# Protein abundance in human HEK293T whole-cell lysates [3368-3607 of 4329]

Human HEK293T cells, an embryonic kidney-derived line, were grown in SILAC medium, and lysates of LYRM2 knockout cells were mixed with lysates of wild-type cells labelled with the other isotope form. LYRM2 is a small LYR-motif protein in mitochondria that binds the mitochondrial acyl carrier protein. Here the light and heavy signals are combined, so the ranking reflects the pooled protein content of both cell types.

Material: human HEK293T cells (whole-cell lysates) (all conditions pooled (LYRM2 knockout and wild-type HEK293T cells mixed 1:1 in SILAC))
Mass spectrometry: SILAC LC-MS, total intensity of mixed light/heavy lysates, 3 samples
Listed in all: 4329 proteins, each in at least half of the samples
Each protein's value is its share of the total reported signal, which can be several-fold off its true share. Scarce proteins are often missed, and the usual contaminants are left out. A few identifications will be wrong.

3368. PROCR Endothelial protein C receptor; 12 ppm
3369. NXN Nucleoredoxin; 12 ppm
3370. DHPS Deoxyhypusine synthase; 12 ppm
3371. DYNC2H1 Cytoplasmic dynein 2 heavy chain 1; 12 ppm
3372. PNO1 RNA-binding protein PNO1; 12 ppm
3373. TRIP11 Thyroid receptor-interacting protein 11; 11 ppm
3374. TAF9B/TAF9 Transcription initiation factor TFIID subunit 9B; 11 ppm
3375. IFRD2 Interferon-related developmental regulator 2; 11 ppm
3376. TIMM23/TIMM23B Mitochondrial import inner membrane translocase subunit Tim23; 11 ppm
3377. TOR1B Torsin-1B; 11 ppm
3378. MAPKAPK2 MAP kinase-activated protein kinase 2; 11 ppm
3379. KAT8 Histone acetyltransferase KAT8; 11 ppm
3380. B3GLCT Beta-1,3-glucosyltransferase; 11 ppm
3381. ZNF281 Zinc finger protein 281; 11 ppm
3382. SYNE2 Nesprin-2; 11 ppm
3383. PRKRIP1 PRKR-interacting protein 1; 11 ppm
3384. ACSF2 Medium-chain acyl-CoA ligase ACSF2, mitochondrial; 11 ppm
3385. TAF2 Transcription initiation factor TFIID subunit 2; 11 ppm
3386. CXADR Coxsackievirus and adenovirus receptor; 11 ppm
3387. NARS2 Asparaginyl-tRNA synthetase; 11 ppm
3388. EIF4ENIF1 Eukaryotic translation initiation factor 4E transporter; 11 ppm
3389. RPUSD2 Pseudouridylate synthase RPUSD2; 11 ppm
3390. GRK2 Beta-adrenergic receptor kinase 1; 11 ppm
3391. SALL2 Sal-like protein 2; 11 ppm
3392. MIEN1 Migration and invasion enhancer 1; 11 ppm
3393. PGGT1B Geranylgeranyl transferase type-1 subunit beta; 11 ppm
3394. CCDC25 Coiled-coil domain-containing protein 25; 11 ppm
3395. XPO6 Exportin-6; 11 ppm
3396. RIOK1 Serine/threonine-protein kinase RIO1; 11 ppm
3397. GMPR2 GMP reductase 2; 11 ppm
3398. AVEN Cell death regulator Aven; 11 ppm
3399. TSPYL1 Testis-specific Y-encoded-like protein 1; 11 ppm
3400. DCAKD Dephospho-CoA kinase domain-containing protein; 11 ppm
3401. SPIN1 Spindlin-1; 11 ppm
3402. ARHGEF12 Rho guanine nucleotide exchange factor 12; 11 ppm
3403. PPP4R3B Serine/threonine-protein phosphatase 4 regulatory subunit 3B; 11 ppm
3404. WDR70 WD repeat-containing protein 70; 11 ppm
3405. STAT3 Signal transducer and activator of transcription 3; 11 ppm
3406. CUL4A Cullin-4A; 11 ppm
3407. SKP2 S-phase kinase-associated protein 2; 11 ppm
3408. PSME2 Proteasome activator complex subunit 2; 11 ppm
3409. ERCC2 General transcription and DNA repair factor IIH helicase subunit XPD; 11 ppm
3410. PHACTR4 Phosphatase and actin regulator 4; 11 ppm
3411. CHTF18 Chromosome transmission fidelity protein 18 homolog; 11 ppm
3412. C5orf24 UPF0461 protein C5orf24; 11 ppm
3413. TARBP2 RISC-loading complex subunit TARBP2; 11 ppm
3414. COMMD5 COMM domain-containing protein 5; 11 ppm
3415. ZNF330 Zinc finger protein 330; 11 ppm
3416. MRPL32 Large ribosomal subunit protein bL32m; 11 ppm
3417. PI4KA Phosphatidylinositol 4-kinase alpha; 11 ppm
3418. ORC2 Origin recognition complex subunit 2; 11 ppm
3419. ASF1B Histone chaperone ASF1B; 11 ppm
3420. RCOR3/RCOR1 REST corepressor 3; 11 ppm
3421. SKIC2 Superkiller complex protein 2; 11 ppm
3422. SMIM12 Small integral membrane protein 12; 11 ppm
3423. POLR2H DNA-directed RNA polymerases I, II, and III subunit RPABC3; 11 ppm
3424. CCDC137 Coiled-coil domain-containing protein 137; 11 ppm
3425. PALS1 Protein PALS1; 11 ppm
3426. PTGFRN Prostaglandin F2 receptor negative regulator; 11 ppm
3427. FASTKD5 FAST kinase domain-containing protein 5, mitochondrial; 11 ppm
3428. DPP9 Dipeptidyl peptidase 9; 11 ppm
3429. VPS25 Vacuolar protein-sorting-associated protein 25; 11 ppm
3430. SUPT4H1 Transcription elongation factor SPT4; 11 ppm
3431. AFG2B ATPase family gene 2 protein homolog B; 11 ppm
3432. AP1S1 AP-1 complex subunit sigma-1A; 11 ppm
3433. RSRC1 Serine/Arginine-related protein 53; 11 ppm
3434. MRPS15 Small ribosomal subunit protein uS15m; 11 ppm
3435. RABEP2 Rab GTPase-binding effector protein 2; 11 ppm
3436. AARS2 Alanine--tRNA ligase, mitochondrial; 11 ppm
3437. YIPF5 Protein YIPF5; 11 ppm
3438. RBMS1/RBMS3 RNA-binding motif, single-stranded-interacting protein 1; 11 ppm
3439. RBM19 Probable RNA-binding protein 19; 11 ppm
3440. UBXN6 UBX domain-containing protein 6; 11 ppm
3441. MT-ND1 NADH-ubiquinone oxidoreductase chain 1; 11 ppm
3442. RBM15B Putative RNA-binding protein 15B; 11 ppm
3443. POLR2M DNA-directed RNA polymerase II subunit GRINL1A, isoforms 4/5; 11 ppm
3444. CSNK1G3/CSNK1G2/CSNK1G1 Casein kinase I isoform gamma-3; 11 ppm
3445. RAB11FIP1 Rab11 family-interacting protein 1; 11 ppm
3446. PRUNE1 Exopolyphosphatase PRUNE1; 11 ppm
3447. SDE2 Splicing regulator SDE2; 11 ppm
3448. BRD8 Bromodomain-containing protein 8; 10 ppm
3449. TP53BP2 Apoptosis-stimulating of p53 protein 2; 10 ppm
3450. MTIF2 Translation initiation factor IF-2, mitochondrial; 10 ppm
3451. ANKRD34C Ankyrin repeat domain-containing protein 34C; 10 ppm
3452. PLBD2 Putative phospholipase B-like 2; 10 ppm
3453. CRIPT Cysteine-rich PDZ-binding protein; 10 ppm
3454. DDX55 ATP-dependent RNA helicase DDX55; 10 ppm
3455. JAGN1 Protein jagunal homolog 1; 10 ppm
3456. BET1 BET1 homolog; 10 ppm
3457. MED24 Mediator of RNA polymerase II transcription subunit 24; 10 ppm
3458. ITSN1 Intersectin-1; 10 ppm
3459. AURKA Aurora kinase A; 10 ppm
3460. UFSP2 Ufm1-specific protease 2; 10 ppm
3461. SLC4A7 Sodium bicarbonate cotransporter 3; 10 ppm
3462. ENGASE Cytosolic endo-beta-N-acetylglucosaminidase; 10 ppm
3463. RPTOR Regulatory-associated protein of mTOR; 10 ppm
3464. TMEM87A Transmembrane protein 87A; 10 ppm
3465. UNK RING finger protein unkempt homolog; 10 ppm
3466. TSR2 Pre-rRNA-processing protein TSR2 homolog; 10 ppm
3467. TOMM5 Mitochondrial import receptor subunit TOM5 homolog; 10 ppm
3468. MED20 Mediator of RNA polymerase II transcription subunit 20; 10 ppm
3469. FAM91A1 Protein FAM91A1; 10 ppm
3470. ARF6 ADP-ribosylation factor 6; 10 ppm
3471. LRP1 Prolow-density lipoprotein receptor-related protein 1; 10 ppm
3472. STK39 STE20/SPS1-related proline-alanine-rich protein kinase; 10 ppm
3473. GTPBP10 GTP-binding protein 10; 10 ppm
3474. NGLY1 Peptide-N(4)-(N-acetyl-beta-glucosaminyl)asparagine amidase; 10 ppm
3475. SUZ12 Polycomb protein SUZ12; 10 ppm
3476. WASHC4 WASH complex subunit 4; 10 ppm
3477. COG1 Conserved oligomeric Golgi complex subunit 1; 10 ppm
3478. MTFP1 Mitochondrial fission process protein 1; 10 ppm
3479. LRRC57 Leucine-rich repeat-containing protein 57; 10 ppm
3480. CETN3 Centrin-3; 10 ppm
3481. SCAF1 Splicing factor, arginine/serine-rich 19; 10 ppm
3482. FPGS Folylpolyglutamate synthase, mitochondrial; 10 ppm
3483. PPT2 Lysosomal thioesterase PPT2; 10 ppm
3484. GPN3 GPN-loop GTPase 3; 10 ppm
3485. PALLD Palladin; 10 ppm
3486. WASL Actin nucleation-promoting factor WASL; 10 ppm
3487. RABL3 Rab-like protein 3; 10 ppm
3488. WRAP53 Telomerase Cajal body protein 1; 10 ppm
3489. CENPE Centromere-associated protein E; 10 ppm
3490. SMYD5 Protein-lysine N-trimethyltransferase SMYD5; 10 ppm
3491. RNF25 E3 ubiquitin-protein ligase RNF25; 10 ppm
3492. EFL1 Elongation factor-like GTPase 1; 9.9 ppm
3493. CACTIN Splicing factor Cactin; 9.9 ppm
3494. ANK2 Ankyrin-2; 9.9 ppm
3495. BUB1B Mitotic checkpoint serine/threonine-protein kinase BUB1 beta; 9.9 ppm
3496. SUN1 SUN domain-containing protein 1; 9.9 ppm
3497. MED27 Mediator of RNA polymerase II transcription subunit 27; 9.9 ppm
3498. SNCA Alpha-synuclein; 9.9 ppm
3499. VPS35L VPS35 endosomal protein-sorting factor-like; 9.8 ppm
3500. NTHL1 Endonuclease III-like protein 1; 9.8 ppm
3501. TOX2/TOX3/TOX4/… TOX high mobility group box family member 2; 9.8 ppm
3502. MFGE8 Lactadherin; 9.8 ppm
3503. DPH2 2-(3-amino-3-carboxypropyl)histidine synthase subunit 2; 9.8 ppm
3504. CNOT11 CCR4-NOT transcription complex subunit 11; 9.8 ppm
3505. SLMAP Sarcolemmal membrane-associated protein; 9.8 ppm
3506. PAK1IP1 p21-activated protein kinase-interacting protein 1; 9.8 ppm
3507. DERL1 Derlin-1; 9.8 ppm
3508. FNDC3A Fibronectin type-III domain-containing protein 3A; 9.8 ppm
3509. GGA1 ADP-ribosylation factor-binding protein GGA1; 9.8 ppm
3510. ARID1B AT-rich interactive domain-containing protein 1B; 9.8 ppm
3511. AGPAT4 1-acyl-sn-glycerol-3-phosphate acyltransferase delta; 9.7 ppm
3512. PPCS Phosphopantothenate--cysteine ligase; 9.7 ppm
3513. NUDT12 NAD-capped RNA hydrolase NUDT12; 9.7 ppm
3514. HAUS5 HAUS augmin-like complex subunit 5; 9.7 ppm
3515. DNAJC5 DnaJ homolog subfamily C member 5; 9.7 ppm
3516. GFM2 Ribosome-releasing factor 2, mitochondrial; 9.7 ppm
3517. SLC2A1 Solute carrier family 2, facilitated glucose transporter member 1; 9.7 ppm
3518. GDAP1 Ganglioside-induced differentiation-associated protein 1; 9.7 ppm
3519. ZC3H7A Zinc finger CCCH domain-containing protein 7A; 9.7 ppm
3520. SLC25A20 Mitochondrial carnitine/acylcarnitine carrier protein; 9.7 ppm
3521. GATB Glutamyl-tRNA(Gln) amidotransferase subunit B, mitochondrial; 9.6 ppm
3522. PDK3 [Pyruvate dehydrogenase (acetyl-transferring)] kinase isozyme 3, mitochondrial; 9.6 ppm
3523. UNC119B/UNC119 Protein unc-119 homolog B; 9.6 ppm
3524. MRM3 rRNA methyltransferase 3, mitochondrial; 9.6 ppm
3525. DNM3 Dynamin-3; 9.6 ppm
3526. PRKAG1 5'-AMP-activated protein kinase subunit gamma-1; 9.6 ppm
3527. RRAS2/RRAS Ras-related protein R-Ras2; 9.6 ppm
3528. CXorf38 Uncharacterized protein CXorf38; 9.6 ppm
3529. HSCB Iron-sulfur cluster co-chaperone protein HscB; 9.5 ppm
3530. KIAA1143 Uncharacterized protein KIAA1143; 9.5 ppm
3531. ISCU Iron-sulfur cluster assembly enzyme ISCU; 9.5 ppm
3532. BCOR BCL-6 corepressor; 9.5 ppm
3533. BPTF Nucleosome-remodeling factor subunit BPTF; 9.5 ppm
3534. ZNF579 Zinc finger protein 579; 9.4 ppm
3535. NKAP NF-kappa-B-activating protein; 9.4 ppm
3536. STX16 Syntaxin-16; 9.4 ppm
3537. BRAP BRCA1-associated protein; 9.4 ppm
3538. CARNMT1 Carnosine N-methyltransferase; 9.4 ppm
3539. COL6A1 Collagen alpha-1(VI) chain; 9.4 ppm
3540. PJA2 E3 ubiquitin-protein ligase Praja-2; 9.4 ppm
3541. PPP6R2 Serine/threonine-protein phosphatase 6 regulatory subunit 2; 9.3 ppm
3542. THAP11 THAP domain-containing protein 11; 9.3 ppm
3543. CRCP DNA-directed RNA polymerase III subunit RPC9; 9.3 ppm
3544. C11orf68 UPF0696 protein C11orf68; 9.3 ppm
3545. POLR3D DNA-directed RNA polymerase III subunit RPC4; 9.3 ppm
3546. ERGIC2 Endoplasmic reticulum-Golgi intermediate compartment protein 2; 9.3 ppm
3547. TCEAL4/TCEAL2 Transcription elongation factor A protein-like 4; 9.3 ppm
3548. GCA Grancalcin; 9.3 ppm
3549. B3GAT3 Galactosylgalactosylxylosylprotein 3-beta-glucuronosyltransferase 3; 9.2 ppm
3550. ZNF644 Zinc finger protein 644; 9.2 ppm
3551. PPP1R9B Neurabin-2; 9.2 ppm
3552. VPS16 Vacuolar protein sorting-associated protein 16 homolog; 9.2 ppm
3553. CCDC134 Coiled-coil domain-containing protein 134; 9.2 ppm
3554. PATZ1 POZ-, AT hook-, and zinc finger-containing protein 1; 9.2 ppm
3555. SRR Serine racemase; 9.2 ppm
3556. ARHGAP5 Rho GTPase-activating protein 5; 9.1 ppm
3557. CNIH1 Protein cornichon homolog 1; 9.1 ppm
3558. KATNA1 Katanin p60 ATPase-containing subunit A1; 9.1 ppm
3559. ANAPC4 Anaphase-promoting complex subunit 4; 9.1 ppm
3560. HERC5 E3 ISG15--protein ligase HERC5; 9.1 ppm
3561. CFAP298 Cilia- and flagella-associated protein 298; 9.1 ppm
3562. ATAD2 ATPase family AAA domain-containing protein 2; 9.1 ppm
3563. PPCDC Phosphopantothenoylcysteine decarboxylase; 9.1 ppm
3564. TRIM27 Zinc finger protein RFP; 9.1 ppm
3565. DNAJC1 DnaJ homolog subfamily C member 1; 9.1 ppm
3566. ATP5MF ATP synthase F(0) complex subunit f, mitochondrial; 9.1 ppm
3567. ABCC4 ATP-binding cassette sub-family C member 4; 9 ppm
3568. DYNC1LI2 Cytoplasmic dynein 1 light intermediate chain 2; 9 ppm
3569. RPP25L Ribonuclease P protein subunit p25-like protein; 9 ppm
3570. DNMT3A DNA (cytosine-5)-methyltransferase 3A; 9 ppm
3571. SMG8 Nonsense-mediated mRNA decay factor SMG8; 9 ppm
3572. SHOC2 Leucine-rich repeat protein SHOC-2; 8.9 ppm
3573. THADA tRNA (32-2'-O)-methyltransferase regulator THADA; 8.9 ppm
3574. CEP55 Centrosomal protein of 55 kDa; 8.9 ppm
3575. NCOA6 Nuclear receptor coactivator 6; 8.9 ppm
3576. B4GALNT1 Beta-1,4 N-acetylgalactosaminyltransferase 1; 8.9 ppm
3577. MIER1 Mesoderm induction early response protein 1; 8.9 ppm
3578. ALCAM CD166 antigen; 8.9 ppm
3579. DNAJC17 DnaJ homolog subfamily C member 17; 8.8 ppm
3580. PBX1 Pre-B-cell leukemia transcription factor 1; 8.8 ppm
3581. TIPIN TIMELESS-interacting protein; 8.8 ppm
3582. SASS6 Spindle assembly abnormal protein 6 homolog; 8.8 ppm
3583. NAA40 N-alpha-acetyltransferase 40; 8.8 ppm
3584. SURF2 Surfeit locus protein 2; 8.8 ppm
3585. MRPS6 Small ribosomal subunit protein bS6m; 8.7 ppm
3586. ARL2BP ADP-ribosylation factor-like protein 2-binding protein; 8.7 ppm
3587. RPP40 Ribonuclease P protein subunit p40; 8.7 ppm
3588. PIP4K2A Phosphatidylinositol 5-phosphate 4-kinase type-2 alpha; 8.7 ppm
3589. PTGR2 Prostaglandin reductase 2; 8.7 ppm
3590. SGPL1 Sphingosine-1-phosphate lyase 1; 8.7 ppm
3591. GPT2 Alanine aminotransferase 2; 8.7 ppm
3592. PALM2AKAP2 PALM2-AKAP2 fusion protein; 8.7 ppm
3593. PEX3 Peroxisomal biogenesis factor 3; 8.7 ppm
3594. POLR3K DNA-directed RNA polymerase III subunit RPC10; 8.6 ppm
3595. MIA2 Melanoma inhibitory activity protein 2; 8.6 ppm
3596. ECE1 Endothelin-converting enzyme 1; 8.6 ppm
3597. ALKBH4 Alpha-ketoglutarate-dependent dioxygenase alkB homolog 4; 8.6 ppm
3598. UBAC1 Ubiquitin-associated domain-containing protein 1; 8.6 ppm
3599. PLCB3 1-phosphatidylinositol 4,5-bisphosphate phosphodiesterase beta-3; 8.6 ppm
3600. TTC28 Tetratricopeptide repeat protein 28; 8.6 ppm
3601. CUX1 Protein CASP; 8.6 ppm
3602. EXOC6B Exocyst complex component 6B; 8.6 ppm
3603. DUS1L tRNA-dihydrouridine(16/17) synthase [NAD(P)(+)]-like; 8.6 ppm
3604. KHDC4 KH homology domain-containing protein 4; 8.6 ppm
3605. STAT5B/STAT5A Signal transducer and activator of transcription 5B; 8.6 ppm
3606. HOOK3 Protein Hook homolog 3; 8.6 ppm
3607. HAUS8 HAUS augmin-like complex subunit 8; 8.6 ppm